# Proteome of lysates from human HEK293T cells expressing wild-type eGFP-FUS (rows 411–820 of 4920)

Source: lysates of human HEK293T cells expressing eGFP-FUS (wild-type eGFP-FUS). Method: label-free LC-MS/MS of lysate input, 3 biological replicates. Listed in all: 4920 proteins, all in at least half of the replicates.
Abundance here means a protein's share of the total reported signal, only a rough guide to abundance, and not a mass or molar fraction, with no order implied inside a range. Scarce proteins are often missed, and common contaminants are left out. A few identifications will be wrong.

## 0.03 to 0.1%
  ABCE1 ATP-binding cassette sub-family E member 1
  ACAT2 Acetyl-CoA acetyltransferase, cytosolic
  ACTBL2 Beta-actin-like protein 2
  ACTR1A Alpha-centractin
  ADH5 Alcohol dehydrogenase class-3
  ADSL Adenylosuccinate lyase
  AHSA1 Activator of 90 kDa heat shock protein ATPase homolog 1
  AIFM1 Apoptosis-inducing factor 1, mitochondrial
  AIMP1 Aminoacyl tRNA synthase complex-interacting multifunctional protein 1
  AKAP9 A-kinase anchor protein 9
  ALDH7A1 Alpha-aminoadipic semialdehyde dehydrogenase
  ALDH9A1 4-trimethylaminobutyraldehyde dehydrogenase
  ANXA2/ANXA2P2 Annexin A2
  AP1B1 AP-1 complex subunit beta-1
  AP3D1 AP-3 complex subunit delta-1
  APEX1 DNA repair nuclease/redox regulator APEX1
  APRT Adenine phosphoribosyltransferase
  ARCN1 Coatomer subunit delta
  BTF3 Transcription factor BTF3
  CAPZB F-actin-capping protein subunit beta
  CBR1 Carbonyl reductase [NADPH] 1
  CBS Cystathionine beta-synthase
  CDC37 Hsp90 co-chaperone Cdc37
  CHD4 Chromodomain-helicase-DNA-binding protein 4
  CLIC1 Chloride intracellular channel protein 1
  COPB2 Coatomer subunit beta'
  CSDE1 Cold shock domain-containing protein E1
  CYFIP1 Cytoplasmic FMR1-interacting protein 1
  DDX21 Nucleolar RNA helicase 2
  DDX39B Spliceosome RNA helicase DDX39B
  DHX15 ATP-dependent RNA helicase DHX15
  DLD Dihydrolipoyl dehydrogenase, mitochondrial
  DNM1L Dynamin-1-like protein
  DNM2 Dynamin-2
  EEA1 Early endosome antigen 1
  EIF3G Eukaryotic translation initiation factor 3 subunit G
  EIF3M Eukaryotic translation initiation factor 3 subunit M
  EIF4H Eukaryotic translation initiation factor 4H
  FANCD2 Fanconi anemia group D2 protein
  FH Fumarate hydratase, mitochondrial
  FLII Protein flightless-1 homolog
  GEMIN5 Gem-associated protein 5
  GLRX3 Glutaredoxin-3
  GOT1 Aspartate aminotransferase, cytoplasmic
  GRHPR Glyoxylate reductase/hydroxypyruvate reductase
  HDGF Hepatoma-derived growth factor
  HK1 Hexokinase-1
  HNRNPA2B1 Heterogeneous nuclear ribonucleoproteins A2/B1
  HNRNPD Heterogeneous nuclear ribonucleoprotein D0
  IDH3A Isocitrate dehydrogenase [NAD] subunit alpha, mitochondrial
  IGF2BP1 Insulin-like growth factor 2 mRNA-binding protein 1
  ILF2 Interleukin enhancer-binding factor 2
  IPO9 Importin-9
  LONP1 Lon protease homolog, mitochondrial
  MAPRE1 Microtubule-associated protein RP/EB family member 1
  MATR3 Matrin-3
  MCM5 DNA replication licensing factor MCM5
  MSH6 DNA mismatch repair protein Msh6
  MTHFD1L Monofunctional C1-tetrahydrofolate synthase, mitochondrial
  MYO6 Unconventional myosin-VI
  NANS N-acetylneuraminate-9-phosphate synthase
  NCAPG Condensin complex subunit 3
  NUP155 Nuclear pore complex protein Nup155
  OTUB1 Ubiquitin thioesterase OTUB1
  PC Pyruvate carboxylase, mitochondrial
  PCMT1 Protein-L-isoaspartate(D-aspartate) O-methyltransferase
  PDHB Pyruvate dehydrogenase E1 component subunit beta, mitochondrial
  PLEC Plectin
  PNP Purine nucleoside phosphorylase
  POLA1 DNA polymerase alpha catalytic subunit
  POLR2B DNA-directed RNA polymerase II subunit RPB2
  POLR3A DNA-directed RNA polymerase III subunit RPC1
  PPP2CA Serine/threonine-protein phosphatase 2A catalytic subunit alpha isoform
  PRMT1 Protein arginine N-methyltransferase 1
  PSMA5 Proteasome subunit alpha type-5
  PSMA6 Proteasome subunit alpha type-6
  PSMB1 Proteasome subunit beta type-1
  PSMB2 Proteasome subunit beta type-2
  PSMC2 26S proteasome regulatory subunit 7
  PSMC3 26S proteasome regulatory subunit 6A
  PSMC5 26S proteasome regulatory subunit 8
  PSMC6 26S proteasome regulatory subunit 10B
  PSMD12 26S proteasome non-ATPase regulatory subunit 12
  PSMD3 26S proteasome non-ATPase regulatory subunit 3
  PSMD7 26S proteasome non-ATPase regulatory subunit 7
  PSME4 Proteasome activator complex subunit 4
  RBBP4 Histone-binding protein RBBP4
  RPA1 Replication protein A 70 kDa DNA-binding subunit
  RPL10 Large ribosomal subunit protein uL16
  RPL17 Large ribosomal subunit protein uL22
  RPL30 Large ribosomal subunit protein eL30
  RPL31 Large ribosomal subunit protein eL31
  RPL9 Large ribosomal subunit protein uL6
  RPLP2 Large ribosomal subunit protein P2
  RPS17 Small ribosomal subunit protein eS17
  RPS19 Small ribosomal subunit protein eS19
  RTN1 Reticulon-1
  SAE1 SUMO-activating enzyme subunit 1
  SEC16A Protein transport protein Sec16A
  SMC1A Structural maintenance of chromosomes protein 1A
  SMC3 Structural maintenance of chromosomes protein 3
  SRM Spermidine synthase
  SRRT Serrate RNA effector molecule homolog
  SURF4 Surfeit locus protein 4
  SYNCRIP Heterogeneous nuclear ribonucleoprotein Q
  TBC1D4 TBC1 domain family member 4
  TPM3 Tropomyosin alpha-3 chain
  TPT1 Translationally-controlled tumor protein
  TXNDC5 Thioredoxin domain-containing protein 5
  UBA6 Ubiquitin-like modifier-activating enzyme 6
  UBAP2L Ubiquitin-associated protein 2-like
  UBE2L3 Ubiquitin-conjugating enzyme E2 L3
  UBE2N Ubiquitin-conjugating enzyme E2 N
  VPS13A Intermembrane lipid transfer protein VPS13A
  VPS13C Intermembrane lipid transfer protein VPS13C
  WARS1 Tryptophan--tRNA ligase, cytoplasmic
  YWHAG 14-3-3 protein gamma

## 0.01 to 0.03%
  ABCF2 ATP-binding cassette sub-family F member 2
  ACADM Medium-chain specific acyl-CoA dehydrogenase, mitochondrial
  ACO1 Cytoplasmic aconitate hydratase
  ACOT7 Cytosolic acyl coenzyme A thioester hydrolase
  ACTN1 Alpha-actinin-1
  ACTR2 Actin-related protein 2
  ACTR3 Actin-related protein 3
  AFDN Afadin
  AIMP2 Aminoacyl tRNA synthase complex-interacting multifunctional protein 2
  AKR1A1 Aldo-keto reductase family 1 member A1
  ALDH1B1 Aldehyde dehydrogenase X, mitochondrial
  ALDH2 Aldehyde dehydrogenase, mitochondrial
  AMOT Angiomotin
  ANKRD17 Ankyrin repeat domain-containing protein 17
  ANP32E Acidic leucine-rich nuclear phosphoprotein 32 family member E
  ANXA6 Annexin A6
  AP2A1 AP-2 complex subunit alpha-1
  AP3B1 AP-3 complex subunit beta-1
  ARFGEF1 Brefeldin A-inhibited guanine nucleotide-exchange protein 1
  ARL6IP5 PRA1 family protein 3
  ASCC3 Activating signal cointegrator 1 complex subunit 3
  ASNS Asparagine synthetase [glutamine-hydrolyzing]
  ATXN10 Ataxin-10
  ATXN2L Ataxin-2-like protein
  BCAP31 B-cell receptor-associated protein 31
  BCCIP BRCA2 and CDKN1A-interacting protein
  BLMH Bleomycin hydrolase
  BLVRA Biliverdin reductase A
  BPNT1 3'(2'),5'-bisphosphate nucleotidase 1
  BRAT1 Integrator complex assembly factor BRAT1
  BTAF1 TATA-binding protein-associated factor 172
  BZW1 eIF5-mimic protein 2
  CALM3/CALM2/CALM1 Calmodulin-3
  CALU Calumenin
  CAPN2 Calpain-2 catalytic subunit
  CAPRIN1 Caprin-1
  CCAR2 Cell cycle and apoptosis regulator protein 2
  CDK1 Cyclin-dependent kinase 1
  CDKN2A Cyclin-dependent kinase inhibitor 2A
  CIAPIN1 Anamorsin
  CLASP2 CLIP-associating protein 2
  CLIC4 Chloride intracellular channel protein 4
  CLPTM1 Putative lipid scramblase CLPTM1
  CNN3 Calponin-3
  COPE Coatomer subunit epsilon
  COPS2 COP9 signalosome complex subunit 2
  COPS4 COP9 signalosome complex subunit 4
  CPOX Oxygen-dependent coproporphyrinogen-III oxidase, mitochondrial
  CREBBP CREB-binding protein
  CRKL Crk-like protein
  CSTB Cystatin-B
  CTNNA1 Catenin alpha-1
  CTTN Src substrate cortactin
  CUL4B Cullin-4B
  CUL5 Cullin-5
  CYB5R3 NADH-cytochrome b5 reductase 3
  CYCS Cytochrome c
  DARS2 Aspartate--tRNA ligase, mitochondrial
  DCTN2 Dynactin subunit 2
  DCTPP1 dCTP pyrophosphatase 1
  DDX1 ATP-dependent RNA helicase DDX1
  DDX17 Probable ATP-dependent RNA helicase DDX17
  DDX19A ATP-dependent RNA helicase DDX19A
  DFFA DNA fragmentation factor subunit alpha
  DLAT Dihydrolipoyllysine-residue acetyltransferase component of pyruvate dehydrogenase complex, mitochondrial
  DNAJA2 DnaJ homolog subfamily A member 2
  DNAJC13 DnaJ homolog subfamily C member 13
  DNAJC7 DnaJ homolog subfamily C member 7
  DNAJC8 DnaJ homolog subfamily C member 8
  DNMT1 DNA (cytosine-5)-methyltransferase 1
  DNPH1 5-hydroxymethyl-dUMP N-hydrolase
  DST Dystonin
  DYNC1I2 Cytoplasmic dynein 1 intermediate chain 2
  DYNC1LI1 Cytoplasmic dynein 1 light intermediate chain 1
  ECHS1 Enoyl-CoA hydratase, mitochondrial
  EIF1AX/EIF1AY Eukaryotic translation initiation factor 1A, X-chromosomal
  EIF2S1 Eukaryotic translation initiation factor 2 subunit 1
  EIF2S3/EIF2S3B Eukaryotic translation initiation factor 2 subunit 3
  EIF3D Eukaryotic translation initiation factor 3 subunit D
  EIF3E Eukaryotic translation initiation factor 3 subunit E
  EIF3F Eukaryotic translation initiation factor 3 subunit F
  EIF3H Eukaryotic translation initiation factor 3 subunit H
  EIF3L Eukaryotic translation initiation factor 3 subunit L
  EIF4A3 Eukaryotic initiation factor 4A-III
  ELAC2 Zinc phosphodiesterase ELAC protein 2
  ENAH Protein enabled homolog
  ERP29 Endoplasmic reticulum resident protein 29
  ERP44 Endoplasmic reticulum resident protein 44
  ETFB Electron transfer flavoprotein subunit beta
  FABP5 Fatty acid-binding protein 5
  FARSB Phenylalanine--tRNA ligase beta subunit
  FDPS Farnesyl pyrophosphate synthase
  FEN1 Flap endonuclease 1
  FUBP1 Far upstream element-binding protein 1
  G3BP1 Ras GTPase-activating protein-binding protein 1
  G6PD Glucose-6-phosphate 1-dehydrogenase
  GCC2 GRIP and coiled-coil domain-containing protein 2
  GDI1 Rab GDP dissociation inhibitor alpha
  GFM1 Elongation factor G, mitochondrial
  GFPT1 Glutamine--fructose-6-phosphate aminotransferase [isomerizing] 1
  GIGYF2 GRB10-interacting GYF protein 2
  GOLGA3 Golgin subfamily A member 3
  GPS1 COP9 signalosome complex subunit 1
  GRPEL1 GrpE protein homolog 1, mitochondrial
  GSTO1 Glutathione S-transferase omega-1
  GTF3C1 General transcription factor 3C polypeptide 1
  H2AC20/H2AC18 Histone H2A type 2-C
  H2BC13/H2BC14/H2BC15/… Histone H2B type 1-L
  H4C1 Histone H4
  HADHB Trifunctional enzyme subunit beta, mitochondrial
  HARS1 Histidine--tRNA ligase, cytoplasmic
  HDHD5 Haloacid dehalogenase-like hydrolase domain-containing 5
  HEATR1 HEAT repeat-containing protein 1
  HIBCH 3-hydroxyisobutyryl-CoA hydrolase, mitochondrial
  HM13 Signal peptide peptidase
  HNRNPH1 Heterogeneous nuclear ribonucleoprotein H
  HNRNPL Heterogeneous nuclear ribonucleoprotein L
  HSCB Iron-sulfur cluster co-chaperone protein HscB
  HSD17B4 Peroxisomal multifunctional enzyme type 2
  HTATSF1 17S U2 SnRNP complex component HTATSF1
  IDH1 Isocitrate dehydrogenase [NADP] cytoplasmic
  IPO11 Importin-11
  IQGAP2 Ras GTPase-activating-like protein IQGAP2
  IRS4 Insulin receptor substrate 4
  KDM3B Lysine-specific demethylase 3B
  KNTC1 Kinetochore-associated protein 1
  LARS2 Leucine--tRNA ligase, mitochondrial
  LRRC47 Leucine-rich repeat-containing protein 47
  MAGED2 Melanoma-associated antigen D2
  MAPK1 Mitogen-activated protein kinase 1
  MARCKS Myristoylated alanine-rich C-kinase substrate
  MAT2A S-adenosylmethionine synthase isoform type-2
  MCMBP Mini-chromosome maintenance complex-binding protein
  MMS19 MMS19 nucleotide excision repair protein homolog
  MON2 Protein MON2 homolog
  MRI1 Methylthioribose-1-phosphate isomerase
  MSH2 DNA mismatch repair protein Msh2
  MTAP S-methyl-5'-thioadenosine phosphorylase
  MTPN Myotrophin
  MYL6 Myosin light polypeptide 6
  NAMPT Nicotinamide phosphoribosyltransferase
  NAP1L4 Nucleosome assembly protein 1-like 4
  NARS1 Asparagine--tRNA ligase, cytoplasmic
  NCAPD3 Condensin-2 complex subunit D3
  NCAPH Condensin complex subunit 2
  NCKAP1 Nck-associated protein 1
  NF1 Neurofibromin
  NME1 Nucleoside diphosphate kinase A
  NOMO2/NOMO3 BOS complex subunit NOMO2
  NSDHL Sterol-4-alpha-carboxylate 3-dehydrogenase, decarboxylating
  NSF Vesicle-fusing ATPase
  NT5DC1 5'-nucleotidase domain-containing protein 1
  NUDT5 ADP-sugar pyrophosphatase
  NUMA1 Nuclear mitotic apparatus protein 1
  NUP133 Nuclear pore complex protein Nup133
  NUP210 Nuclear pore membrane glycoprotein 210
  NUP214 Nuclear pore complex protein Nup214
  NUTF2 Nuclear transport factor 2
  OGA Protein O-GlcNAcase
  OGDH 2-oxoglutarate dehydrogenase complex component E1
  OGT UDP-N-acetylglucosamine--peptide N-acetylglucosaminyltransferase 110 kDa subunit
  PABPC4 Polyadenylate-binding protein 4
  PATL1 Protein PAT1 homolog 1
  PDCD5 Programmed cell death protein 5
  PDHA1 Pyruvate dehydrogenase E1 component subunit alpha, somatic form, mitochondrial
  PEPD Xaa-Pro dipeptidase
  PFKL ATP-dependent 6-phosphofructokinase, liver type
  PFKP ATP-dependent 6-phosphofructokinase, platelet type
  PGLS 6-phosphogluconolactonase
  PGRMC1 Membrane-associated progesterone receptor component 1
  PHB1 Prohibitin 1
  PHB2 Prohibitin-2
  PI4KA Phosphatidylinositol 4-kinase alpha
  PITPNB Phosphatidylinositol transfer protein beta isoform
  PKN1 Serine/threonine-protein kinase N1
  PMPCA Mitochondrial-processing peptidase subunit alpha
  POLD1 DNA polymerase delta catalytic subunit
  POLE DNA polymerase epsilon catalytic subunit A
  POLR2A DNA-directed RNA polymerase II subunit RPB1
  PPA2 Inorganic pyrophosphatase 2, mitochondrial
  PPIB Peptidyl-prolyl cis-trans isomerase B
  PPP1CA Serine/threonine-protein phosphatase PP1-alpha catalytic subunit
  PRDX5 Peroxiredoxin-5, mitochondrial
  PRPF19 Pre-mRNA-processing factor 19
  PRPSAP2 Phosphoribosyl pyrophosphate synthase-associated protein 2
  PSMA3 Proteasome subunit alpha type-3
  PSMB3 Proteasome subunit beta type-3
  PSMB4 Proteasome subunit beta type-4
  PSMB5 Proteasome subunit beta type-5
  PSMB6 Proteasome subunit beta type-6
  PSMB7 Proteasome subunit beta type-7
  PSMC1 26S proteasome regulatory subunit 4
  PSMD14 26S proteasome non-ATPase regulatory subunit 14
  PSMD4 26S proteasome non-ATPase regulatory subunit 4
  PSMD6 26S proteasome non-ATPase regulatory subunit 6
  PSME2 Proteasome activator complex subunit 2
  PSME3 Proteasome activator complex subunit 3
  PTPN23 Tyrosine-protein phosphatase non-receptor type 23
  PYGB Glycogen phosphorylase, brain form
  RAB1B/RAB1C Ras-related protein Rab-1B
  RAB7A Ras-related protein Rab-7a
  RAD23B UV excision repair protein RAD23 homolog B
  RAD50 DNA repair protein RAD50
  RBM12 RNA-binding protein 12
  RCC2 Protein RCC2
  RHOA Transforming protein RhoA
  RNF20 E3 ubiquitin-protein ligase BRE1A
  RNF213 E3 ubiquitin-protein ligase RNF213
  RNF40 E3 ubiquitin-protein ligase BRE1B
  RNH1 Ribonuclease inhibitor
  ROCK1 Rho-associated protein kinase 1
  ROCK2 Rho-associated protein kinase 2
  RPA2 Replication protein A 32 kDa subunit
  RPA3 Replication protein A 14 kDa subunit
  RPL11 Large ribosomal subunit protein uL5
  RPL13A Large ribosomal subunit protein uL13
  RPL14 Large ribosomal subunit protein eL14
  RPL19 Large ribosomal subunit protein eL19
  RPL21 Large ribosomal subunit protein eL21
  RPL22 Large ribosomal subunit protein eL22
  RPL23A Large ribosomal subunit protein uL23
  RPL24 Large ribosomal subunit protein eL24
  RPL27A Large ribosomal subunit protein uL15
  RPL28 Large ribosomal subunit protein eL28
  RPL29 Large ribosomal subunit protein eL29
  RPL34 Large ribosomal subunit protein eL34
  RPL35A Large ribosomal subunit protein eL33
  RPL38 Large ribosomal subunit protein eL38
  RPS15 Small ribosomal subunit protein uS19
  RPS23 Small ribosomal subunit protein uS12
  RPS24 Small ribosomal subunit protein eS24
  RTCB RNA-splicing ligase RtcB homolog
  SAMHD1 Deoxynucleoside triphosphate triphosphohydrolase SAMHD1
  SAR1A Small COPII coat GTPase SAR1A
  SART3 Spliceosome associated factor 3, U4/U6 recycling protein
  SCRIB Protein scribble homolog
  SEC23A Protein transport protein Sec23A
  SEC23IP SEC23-interacting protein
  SEC24C Protein transport protein Sec24C
  SEPTIN2 Septin-2
  SEPTIN7 Septin-7
  SEPTIN9 Septin-9
  SF1 Splicing factor 1
  SF3A3 Splicing factor 3A subunit 3
  SFN 14-3-3 protein sigma
  SFPQ Splicing factor, proline- and glutamine-rich
  SLC16A1 Monocarboxylate transporter 1
  SLC25A3 Solute carrier family 25 member 3
  SLC3A2 Amino acid transporter heavy chain SLC3A2
  SMARCC1 SWI/SNF complex subunit SMARCC1
  SMG1 Serine/threonine-protein kinase SMG1
  SMS Spermine synthase
  SNRPD1 Small nuclear ribonucleoprotein Sm D1
  SNRPE Small nuclear ribonucleoprotein E
  SOD2 Superoxide dismutase [Mn], mitochondrial
  SORD Sorbitol dehydrogenase
  SRP68 Signal recognition particle subunit SRP68
  SRP72 Signal recognition particle subunit SRP72
  STMN1 Stathmin
  STRAP Serine-threonine kinase receptor-associated protein
  SUGT1 Protein SGT1 homolog
  SYNE2 Nesprin-2
  TBCA Tubulin-specific chaperone A
  TBCD Tubulin-specific chaperone D
  TBCE Tubulin-specific chaperone E
  TECR Very-long-chain enoyl-CoA reductase
  TFRC Transferrin receptor protein 1
  THADA tRNA (32-2'-O)-methyltransferase regulator THADA
  TNPO3 Transportin-3
  TP53BP1 TP53-binding protein 1
  TRIP12 E3 ubiquitin-protein ligase TRIP12
  TSN Translin
  TSR1 Pre-rRNA-processing protein TSR1 homolog
  TUBA1A Tubulin alpha-1A chain
  UBQLN1 Ubiquilin-1
  UROD Uroporphyrinogen decarboxylase
  USE1 Vesicle transport protein USE1
  USP19 Ubiquitin carboxyl-terminal hydrolase 19
  USP34 Ubiquitin carboxyl-terminal hydrolase 34
  UTRN Utrophin
  VAT1 Synaptic vesicle membrane protein VAT-1 homolog
  VBP1 Prefoldin subunit 3
  VPS35 Vacuolar protein sorting-associated protein 35
  WDHD1 WD repeat and HMG-box DNA-binding protein 1
  WDR1 WD repeat-containing protein 1
  WDR77 Methylosome protein WDR77
  WNK1 Serine/threonine-protein kinase WNK1
  XPNPEP1 Xaa-Pro aminopeptidase 1
  XPO7 Exportin-7
  XPOT Exportin-T
  XRN2 5'-3' exoribonuclease 2
  ZYX Zyxin
  ZZEF1 Zinc finger ZZ-type and EF-hand domain-containing protein 1